N-delta-Acetylornithine

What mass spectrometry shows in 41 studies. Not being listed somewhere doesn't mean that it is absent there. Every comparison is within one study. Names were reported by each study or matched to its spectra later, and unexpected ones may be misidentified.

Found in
blood plasma (Homo sapiens)	11 studies
blood serum (Mus musculus)	4 studies
blood serum (Homo sapiens)	3 studies
feces (Homo sapiens)	3 studies
cecal contents (Mus musculus)	3 studies
blood plasma (Mus musculus)	3 studies
skeletal muscle (Bos taurus)	2 studies
urine (Homo sapiens)	2 studies
lung (Mus musculus)	2 studies
colon contents (Mus musculus)	2 studies
right ventricle (Rattus norvegicus)	2 studies
MDCK cells (Canis lupus familiaris)	1 study
edible part (Capsicum annuum)	1 study
blood serum (Homo sapiens with Plasmodium falciparum)	1 study
fallopian tube epithelial cells (Homo sapiens)	1 study
ovarian cancer cells (Homo sapiens)	1 study
cerebrospinal fluid (Homo sapiens)	1 study
cecal contents (Mus musculus with Clostridioides difficile)	1 study
feces (Mus musculus)	1 study
blood plasma (Mus musculus with Plasmodium chabaudi)	1 study
cecum (Mus musculus with Escherichia coli)	1 study
cecum (Mus musculus)	1 study
cultured kidney cells (Mus musculus)	1 study
heart (Mus musculus)	1 study
colon mucosa (Mus musculus)	1 study
stomach contents (Mus musculus)	1 study
proximal small intestine contents (Mus musculus)	1 study
mid small intestine contents (Mus musculus)	1 study
distal small intestine contents (Mus musculus)	1 study
gastrocnemius muscle (Mus musculus)	1 study
edible part (Ocimum basilicum)	1 study
rumen fluid (Ovis aries)	1 study
hippocampus (Rattus norvegicus)	1 study
blood plasma (Rattus norvegicus)	1 study
feces (microbial community with Homo sapiens)	1 study

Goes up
4-day vegetarian diet vs habitual omnivorous diet [blood plasma of healthy omnivorous adult women]: 1.8-fold (n=35)
30 h after C. difficile challenge vs before challenge [cecal content of cefoperazone-treated adult C57BL/6 mice]: 3.1-fold (n=7)
4-day vegetarian diet vs habitual omnivorous diet [urine of healthy omnivorous adult women]: 1.6-fold (n=35)

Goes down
high-dose glucagon infusion 71 h vs before infusion [blood plasma of healthy adults with overweight or obesity]: 3.7-fold (n=10)
low-dose glucagon vs placebo, both at 71 h of infusion [blood plasma of healthy adults with overweight or obesity]: 2.1-fold (n=10)
high-dose glucagon vs placebo, both at 71 h of infusion [blood plasma of healthy adults with overweight or obesity]: 4.3-fold (n=10)
melioidosis vs culture-negative suspected infection [blood plasma of adult patients hospitalized with suspected infection and control participants]: 2.2-fold (n=22)
offspring high-fat diet vs control diet, mothers on control diet [serum of adult male C57BL/6J mice]: 2-fold (n=7)
week 4 vs week 1 after diagnosis [stool of people with primary Clostridioides difficile infection]: 1.6-fold (n=36)
KPC tumor-bearing vs saline control, young mice [gastrocnemius muscle of young (8-week-old) male mice]: 2-fold (n=5)